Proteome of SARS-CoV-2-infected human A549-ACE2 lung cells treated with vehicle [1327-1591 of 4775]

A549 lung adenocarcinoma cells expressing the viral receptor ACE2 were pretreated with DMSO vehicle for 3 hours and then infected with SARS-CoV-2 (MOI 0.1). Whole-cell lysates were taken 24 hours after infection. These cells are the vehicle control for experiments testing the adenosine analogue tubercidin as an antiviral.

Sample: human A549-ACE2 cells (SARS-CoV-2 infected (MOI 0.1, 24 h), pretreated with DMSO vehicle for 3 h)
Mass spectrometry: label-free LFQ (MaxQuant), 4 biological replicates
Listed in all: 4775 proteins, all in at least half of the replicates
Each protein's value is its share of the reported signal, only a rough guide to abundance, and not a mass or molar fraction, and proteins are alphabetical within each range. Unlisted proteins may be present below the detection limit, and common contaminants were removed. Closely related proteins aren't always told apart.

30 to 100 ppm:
ACAA1 – 3-ketoacyl-CoA thiolase, peroxisomal [P09110]
ACBD5 – Acyl-CoA-binding domain-containing protein 5 [Q5T8D3]
ACOT13 – Acyl-coenzyme A thioesterase 13 [Q9NPJ3]
ACOT7 – Cytosolic acyl coenzyme A thioester hydrolase [O00154]
ACOT9 – Acyl-coenzyme A thioesterase 9, mitochondrial [Q9Y305]
ACTBL2 – Beta-actin-like protein 2 [Q562R1]
ADAM10 – Disintegrin and metalloproteinase domain-containing protein 10 [O14672]
ADNP – Activity-dependent neuroprotector homeobox protein [Q9H2P0]
ADRM1 – Proteasomal ubiquitin receptor ADRM1 [Q16186]
AFAP1 – Actin filament-associated protein 1 [Q8N556]
AGK – Acylglycerol kinase, mitochondrial [Q53H12]
ALYREF – THO complex subunit 4 [Q86V81]
ANKHD1 – Ankyrin repeat and KH domain-containing protein 1 [Q8IWZ3]
ANP32E – Acidic leucine-rich nuclear phosphoprotein 32 family member E [Q9BTT0]
ANXA6 – Annexin A6 [P08133]
AP1B1 – AP-1 complex subunit beta-1 [Q10567]
AP1M1 – AP-1 complex subunit mu-1 [Q9BXS5]
AP2A1 – AP-2 complex subunit alpha-1 [O95782]
AP2M1 – AP-2 complex subunit mu [Q96CW1]
ARHGAP29 – Rho GTPase-activating protein 29 [Q52LW3]
ARL8B – ADP-ribosylation factor-like protein 8B [Q9NVJ2]
ATAD3A/ATAD3B – ATPase family AAA domain-containing protein 3A [Q9NVI7]
ATG16L1 – Autophagy-related protein 16-1 [Q676U5]
ATP5PF – ATP synthase peripheral stalk subunit F6, mitochondrial [P18859]
ATP6V1E1 – V-type proton ATPase subunit E 1 [P36543]
BAIAP2L1 – BAR/IMD domain-containing adapter protein 2-like 1 [Q9UHR4]
BOP1 – Ribosome biogenesis protein BOP1 [Q14137]
BTF3L4 – Transcription factor BTF3 homolog 4 [Q96K17]
CAMK2D – Calcium/calmodulin-dependent protein kinase type II subunit delta [Q13557]
CCDC124 – Coiled-coil domain-containing protein 124 [Q96CT7]
CCDC47 – PAT complex subunit CCDC47 [Q96A33]
CCDC6 – Coiled-coil domain-containing protein 6 [Q16204]
CCS – Copper chaperone for superoxide dismutase [O14618]
CD109 – CD109 antigen [Q6YHK3]
CD151 – CD151 antigen [P48509]
CD2AP – CD2-associated protein [Q9Y5K6]
CDC27 – Cell division cycle protein 27 homolog [P30260]
CDH1 – Cadherin-1 [P12830]
CEBPZ – CCAAT/enhancer-binding protein zeta [Q03701]
CHD3 – Chromodomain-helicase-DNA-binding protein 3 [Q12873]
CHMP2B – Charged multivesicular body protein 2b [Q9UQN3]
CHMP4A – Charged multivesicular body protein 4a [Q9BY43]
CHP1 – Calcineurin B homologous protein 1 [Q99653]
CLU – Clusterin [P10909]
CNP – 2',3'-cyclic-nucleotide 3'-phosphodiesterase [P09543]
COASY – Bifunctional coenzyme A synthase [Q13057]
COPS3 – COP9 signalosome complex subunit 3 [Q9UNS2]
COPS5 – COP9 signalosome complex subunit 5 [Q92905]
COPS7B – COP9 signalosome complex subunit 7b [Q9H9Q2]
COX7A2 – Cytochrome c oxidase subunit 7A2, mitochondrial [P14406]
COX7C – Cytochrome c oxidase subunit 7C, mitochondrial [P15954]
CPOX – Oxygen-dependent coproporphyrinogen-III oxidase, mitochondrial [P36551]
CPSF7 – Cleavage and polyadenylation specificity factor subunit 7 [Q8N684]
CSNK2B – Casein kinase II subunit beta [P67870]
CUL1 – Cullin-1 [Q13616]
CYB5R3 – NADH-cytochrome b5 reductase 3 [P00387]
CYC1 – Cytochrome c1, heme protein, mitochondrial [P08574]
CYP51A1 – Lanosterol 14-alpha demethylase [Q16850]
DCTN3 – Dynactin subunit 3 [O75935]
DDX23 – Probable ATP-dependent RNA helicase DDX23 [Q9BUQ8]
DHX30 – ATP-dependent RNA helicase DHX30 [Q7L2E3]
DIDO1 – Death-inducer obliterator 1 [Q9BTC0]
DKC1 – H/ACA ribonucleoprotein complex subunit DKC1 [O60832]
DNAAF5 – Dynein axonemal assembly factor 5 [Q86Y56]
DNAJA3 – DnaJ homolog subfamily A member 3, mitochondrial [Q96EY1]
DNAJC2 – DnaJ homolog subfamily C member 2 [Q99543]
DNAJC9 – DnaJ homolog subfamily C member 9 [Q8WXX5]
DNMT1 – DNA (cytosine-5)-methyltransferase 1 [P26358]
DPYSL3 – Dihydropyrimidinase-related protein 3 [Q14195]
DRG1 – Developmentally-regulated GTP-binding protein 1 [Q9Y295]
DTD1 – D-aminoacyl-tRNA deacylase 1 [Q8TEA8]
DYNC2H1 – Cytoplasmic dynein 2 heavy chain 1 [Q8NCM8]
DYNLRB1 – Dynein light chain roadblock-type 1 [Q9NP97]
EGLN1 – Egl nine homolog 1 [Q9GZT9]
ELAC2 – Zinc phosphodiesterase ELAC protein 2 [Q9BQ52]
EMC1 – ER membrane protein complex subunit 1 [Q8N766]
ERBIN – Erbin [Q96RT1]
ESYT2 – Extended synaptotagmin-2 [A0FGR8]
EXOSC8 – Exosome complex component RRP43 [Q96B26]
FAF2 – FAS-associated factor 2 [Q96CS3]
FAM3C – Protein FAM3C [Q92520]
FKBP10 – Peptidyl-prolyl cis-trans isomerase FKBP10 [Q96AY3]
FKBP2 – Peptidyl-prolyl cis-trans isomerase FKBP2 [P26885]
FKBP9 – Peptidyl-prolyl cis-trans isomerase FKBP9 [O95302]
FTH1 – Ferritin heavy chain [P02794]
FXR2 – RNA-binding protein FXR2 [P51116]
GBF1 – Golgi-specific brefeldin A-resistance guanine nucleotide exchange factor 1 [Q92538]
GET3 – ATPase GET3 [O43681]
GIGYF2 – GRB10-interacting GYF protein 2 [Q6Y7W6]
GNAI3 – Guanine nucleotide-binding protein G(i) subunit alpha-3 [P08754]
GOLGA3 – Golgin subfamily A member 3 [Q08378]
GOLGA4 – Golgin subfamily A member 4 [Q13439]
GORASP2 – Golgi reassembly-stacking protein 2 [Q9H8Y8]
GRPEL1 – GrpE protein homolog 1, mitochondrial [Q9HAV7]
GRWD1 – Glutamate-rich WD repeat-containing protein 1 [Q9BQ67]
GSTK1 – Glutathione S-transferase kappa 1 [Q9Y2Q3]
H3-3A – Histone H3.3 [P84243]
HAGH – Hydroxyacylglutathione hydrolase, mitochondrial [Q16775]
HEXA – Beta-hexosaminidase subunit alpha [P06865]
HEXIM1 – Protein HEXIM1 [O94992]
HIBADH – 3-hydroxyisobutyrate dehydrogenase, mitochondrial [P31937]
HINT2 – Adenosine 5'-monophosphoramidase HINT2 [Q9BX68]
HK1 – Hexokinase-1 [P19367]
HMGB2 – High mobility group protein B2 [P26583]
HMOX2 – Heme oxygenase 2 [P30519]
HNRNPH2 – Heterogeneous nuclear ribonucleoprotein H2 [P55795]
HPCAL1/HPCA – Hippocalcin-like protein 1 [P37235]
HS1BP3 – HCLS1-binding protein 3 [Q53T59]
HSPA14 – Heat shock 70 kDa protein 14 [Q0VDF9]
HSPA4L – Heat shock 70 kDa protein 4L [O95757]
IDH2 – Isocitrate dehydrogenase [NADP], mitochondrial [P48735]
IGF2BP3 – Insulin-like growth factor 2 mRNA-binding protein 3 [O00425]
IK – Protein Red [Q13123]
IKBIP – Inhibitor of nuclear factor kappa-B kinase-interacting protein [Q70UQ0]
ITGA6 – Integrin alpha-6 [P23229]
ITPR3 – Inositol 1,4,5-trisphosphate-gated calcium channel ITPR3 [Q14573]
KIF11 – Kinesin-like protein KIF11 [P52732]
KIF4A – Chromosome-associated kinesin KIF4A [O95239]
KLC2 – Kinesin light chain 2 [Q9H0B6]
LARP4 – La-related protein 4 [Q71RC2]
LPP – Lipoma-preferred partner [Q93052]
LUC7L3 – Luc7-like protein 3 [O95232]
LUZP1 – Leucine zipper protein 1 [Q86V48]
LYPLA1 – Acyl-protein thioesterase 1 [O75608]
MAPK1 – Mitogen-activated protein kinase 1 [P28482]
ME2 – NAD-dependent malic enzyme, mitochondrial [P23368]
MIPEP – Mitochondrial intermediate peptidase [Q99797]
MPST – 3-mercaptopyruvate sulfurtransferase [P25325]
MRPL46 – Large ribosomal subunit protein mL46 [Q9H2W6]
MRPS25 – Small ribosomal subunit protein mS25 [P82663]
MRPS26 – Small ribosomal subunit protein mS26 [Q9BYN8]
MRRF – Ribosome-recycling factor, mitochondrial [Q96E11]
MRTO4 – mRNA turnover protein 4 homolog [Q9UKD2]
MTA2 – Metastasis-associated protein MTA2 [O94776]
MTCH2 – Mitochondrial carrier homolog 2 [Q9Y6C9]
MTHFD2 – Bifunctional methylenetetrahydrofolate dehydrogenase/cyclohydrolase, mitochondrial [P13995]
MYG1 – MYG1 exonuclease [Q9HB07]
MYH10 – Myosin-10 [P35580]
MYO18A – Unconventional myosin-XVIIIa [Q92614]
NAA10 – N-alpha-acetyltransferase 10 [P41227]
NAGK – N-acetyl-D-glucosamine kinase [Q9UJ70]
NCKAP1 – Nck-associated protein 1 [Q9Y2A7]
NCSTN – Nicastrin [Q92542]
NDRG1 – Protein NDRG1 [Q92597]
NDUFA10 – NADH dehydrogenase [ubiquinone] 1 alpha subcomplex subunit 10, mitochondrial [O95299]
NDUFA9 – NADH dehydrogenase [ubiquinone] 1 alpha subcomplex subunit 9, mitochondrial [Q16795]
NDUFV2 – NADH dehydrogenase [ubiquinone] flavoprotein 2, mitochondrial [P19404]
NHERF1 – Na(+)/H(+) exchange regulatory cofactor NHE-RF1 [O14745]
NIPSNAP1 – Protein NipSnap homolog 1 [Q9BPW8]
NPLOC4 – Nuclear protein localization protein 4 homolog [Q8TAT6]
NQO2 – Ribosyldihydronicotinamide dehydrogenase [quinone] [P16083]
NT5C2 – Cytosolic purine 5'-nucleotidase [P49902]
NUCB2 – Nucleobindin-2 [P80303]
NUDCD1 – NudC domain-containing protein 1 [Q96RS6]
NUFIP2 – FMR1-interacting protein NUFIP2 [Q7Z417]
NUP155 – Nuclear pore complex protein Nup155 [O75694]
NUP210 – Nuclear pore membrane glycoprotein 210 [Q8TEM1]
NUP50 – Nuclear pore complex protein Nup50 [Q9UKX7]
NUP88 – Nuclear pore complex protein Nup88 [Q99567]
OPA1 – Dynamin-like GTPase OPA1, mitochondrial [O60313]
OSBP – Oxysterol-binding protein 1 [P22059]
PARVA – Alpha-parvin [Q9NVD7]
PAWR – PRKC apoptosis WT1 regulator protein [Q96IZ0]
PDCD10 – Programmed cell death protein 10 [Q9BUL8]
PDCD6 – Programmed cell death protein 6 [O75340]
PDS5A – Sister chromatid cohesion protein PDS5 homolog A [Q29RF7]
PELP1 – Proline-, glutamic acid- and leucine-rich protein 1 [Q8IZL8]
PLXNB2 – Plexin-B2 [O15031]
PMPCA – Mitochondrial-processing peptidase subunit alpha [Q10713]
PMPCB – Mitochondrial-processing peptidase subunit beta [O75439]
PMVK – Phosphomevalonate kinase [Q15126]
POLR2B – DNA-directed RNA polymerase II subunit RPB2 [P30876]
PPME1 – Protein phosphatase methylesterase 1 [Q9Y570]
PPP5C – Serine/threonine-protein phosphatase 5 [P53041]
PRKAR2A – cAMP-dependent protein kinase type II-alpha regulatory subunit [P13861]
PRKCA – Protein kinase C alpha type [P17252]
PRPF40A – Pre-mRNA-processing factor 40 homolog A [O75400]
PRRC1 – Protein PRRC1 [Q96M27]
PSMD10 – 26S proteasome non-ATPase regulatory subunit 10 [O75832]
PSMD5 – 26S proteasome non-ATPase regulatory subunit 5 [Q16401]
PSME3IP1 – PSME3-interacting protein [Q9GZU8]
PSPC1 – Paraspeckle component 1 [Q8WXF1]
PSPH – Phosphoserine phosphatase [P78330]
PTRH2 – Peptidyl-tRNA hydrolase 2, mitochondrial [Q9Y3E5]
PYCR1 – Pyrroline-5-carboxylate reductase 1, mitochondrial [P32322]
PYM1 – Partner of Y14 and mago [Q9BRP8]
RAB27B – Ras-related protein Rab-27B [O00194]
RAB8A – Ras-related protein Rab-8A [P61006]
RBM12 – RNA-binding protein 12 [Q9NTZ6]
RBM28 – RNA-binding protein 28 [Q9NW13]
RBM47 – RNA-binding protein 47 [A0AV96]
RCC2 – Protein RCC2 [Q9P258]
RDH11 – Retinol dehydrogenase 11 [Q8TC12]
RFC2 – Replication factor C subunit 2 [P35250]
RFC4 – Replication factor C subunit 4 [P35249]
RPA1 – Replication protein A 70 kDa DNA-binding subunit [P27694]
RPAP3 – RNA polymerase II-associated protein 3 [Q9H6T3]
RRAS – Ras-related protein R-Ras [P10301]
RRP1B – Ribosomal RNA processing protein 1 homolog B [Q14684]
RRS1 – Ribosome biogenesis regulatory protein homolog [Q15050]
RUFY1 – RUN and FYVE domain-containing protein 1 [Q96T51]
S100A3 – Protein S100-A3 [P33764]
S100P – Protein S100-P [P25815]
SAMM50 – Sorting and assembly machinery component 50 homolog [Q9Y512]
SBDS – Ribosome maturation protein SBDS [Q9Y3A5]
SCARB2 – Lysosome membrane protein 2 [Q14108]
SF3A2 – Splicing factor 3A subunit 2 [Q15428]
SF3B6 – Splicing factor 3B subunit 6 [Q9Y3B4]
SLC25A1 – Tricarboxylate transport protein, mitochondrial [P53007]
SLC38A2 – Sodium-coupled neutral amino acid symporter 2 [Q96QD8]
SLTM – SAFB-like transcription modulator [Q9NWH9]
SNRPE – Small nuclear ribonucleoprotein E [P62304]
SNX12 – Sorting nexin-12 [Q9UMY4]
SNX5 – Sorting nexin-5 [Q9Y5X3]
SNX6 – Sorting nexin-6 [Q9UNH7]
SOD2 – Superoxide dismutase [Mn], mitochondrial [P04179]
SORD – Sorbitol dehydrogenase [Q00796]
SRSF9 – Serine/arginine-rich splicing factor 9 [Q13242]
SRXN1 – Sulfiredoxin-1 [Q9BYN0]
SSR4 – Translocon-associated protein subunit delta [P51571]
STAT3 – Signal transducer and activator of transcription 3 [P40763]
STT3A – Dolichyl-diphosphooligosaccharide--protein glycosyltransferase subunit STT3A [P46977]
SUMO1 – Small ubiquitin-related modifier 1 [P63165]
SUPT5H – Transcription elongation factor SPT5 [O00267]
SURF4 – Surfeit locus protein 4 [O15260]
SYNE1 – Nesprin-1 [Q8NF91]
SYNE2 – Nesprin-2 [Q8WXH0]
SYPL1 – Synaptophysin-like protein 1 [Q16563]
THOC2 – THO complex subunit 2 [Q8NI27]
THUMPD1 – THUMP domain-containing protein 1 [Q9NXG2]
TIAL1 – Nucleolysin TIAR [Q01085]
TKFC – Triokinase/FMN cyclase [Q3LXA3]
TM9SF3 – Transmembrane 9 superfamily member 3 [Q9HD45]
TMED4 – Transmembrane emp24 domain-containing protein 4 [Q7Z7H5]
TMEM43 – Transmembrane protein 43 [Q9BTV4]
TNFAIP2 – Tumor necrosis factor alpha-induced protein 2 [Q03169]
TNPO3 – Transportin-3 [Q9Y5L0]
TOMM34 – Mitochondrial import receptor subunit TOM34 [Q15785]
TOR1AIP2 – Torsin-1A-interacting protein 2 [Q8NFQ8]
TPP2 – Tripeptidyl-peptidase 2 [P29144]
TRIM47 – E3 ubiquitin-protein ligase TRIM47 [Q96LD4]
TRIP12 – E3 ubiquitin-protein ligase TRIP12 [Q14669]
TRIR – Telomerase RNA component interacting RNase [Q9BQ61]
TXLNA – Alpha-taxilin [P40222]
U2SURP – U2 snRNP-associated SURP motif-containing protein [O15042]
UBAP2 – Ubiquitin-associated protein 2 [Q5T6F2]
UBE2I – SUMO-conjugating enzyme UBC9 [P63279]
UBE2Z – Ubiquitin-conjugating enzyme E2 Z [Q9H832]
UBTF – Nucleolar transcription factor 1 [P17480]
UFL1 – E3 UFM1-protein ligase 1 [O94874]
UMPS – Uridine 5'-monophosphate synthase [P11172]
UQCR10 – Cytochrome b-c1 complex subunit 9 [Q9UDW1]
USP15 – Ubiquitin carboxyl-terminal hydrolase 15 [Q9Y4E8]
USP39 – Ubiquitin carboxyl-terminal hydrolase 39 [Q53GS9]
VPS26A – Vacuolar protein sorting-associated protein 26A [O75436]
VPS4A – Vacuolar protein sorting-associated protein 4A [Q9UN37]
WASHC2C – WASH complex subunit 2C [Q9Y4E1]
WBP11 – WW domain-binding protein 11 [Q9Y2W2]
WDR12 – Ribosome biogenesis protein WDR12 [Q9GZL7]
WDR77 – Methylosome protein WDR77 [Q9BQA1]
WNK1 – Serine/threonine-protein kinase WNK1 [Q9H4A3]
YAP1 – Transcriptional coactivator YAP1 [P46937]
ZC3H15 – Zinc finger CCCH domain-containing protein 15 [Q8WU90]
ZNF326 – DBIRD complex subunit ZNF326 [Q5BKZ1]
ZRANB2 – Zinc finger Ran-binding domain-containing protein 2 [O95218]